== Bos taurus SFPQ – Splicing factor proline and glutamine rich [E1BQ37] ==

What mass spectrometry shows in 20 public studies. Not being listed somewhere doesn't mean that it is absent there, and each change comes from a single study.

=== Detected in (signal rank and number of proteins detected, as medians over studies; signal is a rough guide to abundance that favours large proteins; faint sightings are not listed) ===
MDBK cells | no. 120 of 3100 (1 study)
anterior pituitary | no. 140 of 3800 (1 study)
MDBK cells (Bos taurus with Caprine alphaherpesvirus 1) | no. 120 of 3100 (1 study)
cumulus cells | no. 140 of 2100 (1 study)
rumen epithelium | no. 180 of 3000 (1 study)
arcuate nucleus | no. 290 of 4300 (1 study)
testis | no. 320 of 4400 (1 study)
blastocyst | no. 280 of 2200 (2 studies, 190 to 360)
corpus luteum | no. 260 of 1700 (1 study)
oocytes | no. 160 of 560 (1 study)
peripheral blood lymphocytes | no. 300 of 1900 (1 study)
myoblasts | no. 490 of 4800 (1 study)
granulosa cells | no. 630 of 4100 (1 study)
endometrial epithelial cells | no. 560 of 1700 (1 study)
submandibular gland | no. 830 of 3100 (1 study)
cerebral cortex | no. 650 of 1200 (1 study)
kidney | no. 1500 of 5200 (1 study)

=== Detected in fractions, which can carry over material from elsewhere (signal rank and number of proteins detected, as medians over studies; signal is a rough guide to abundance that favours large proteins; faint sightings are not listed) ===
endometrium, decellularized extracellular matrix | no. 29 of 1900 (1 study)
ovarian cortex, decellularized extracellular matrix | no. 51 of 1900 (1 study)
ovarian medulla, decellularized extracellular matrix | no. 61 of 2200 (1 study)
oviduct, decellularized extracellular matrix | no. 67 of 2500 (1 study)

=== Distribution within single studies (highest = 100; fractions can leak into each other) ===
blastocyst 100, 8-12 cell embryo 17, 4-6 cell embryo 8

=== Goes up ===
pools of 4 in vivo-developed embryos from Holstein donor cows | blastocyst vs 8-12 cell stage | 14x (n=4)

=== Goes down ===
culture medium of knee articular cartilage explants from 1-2-week-old calves | mechanical injury vs uninjured | 3.5x (n=3)
corpus luteum of German Fleckvieh dairy cows | pregnancy month >7 vs month 1-2 | 2.5x (n=8)

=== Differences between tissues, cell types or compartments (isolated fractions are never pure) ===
Bos taurus decellularized extracellular matrix | endometrium vs oviduct | 1.8x higher (n=10)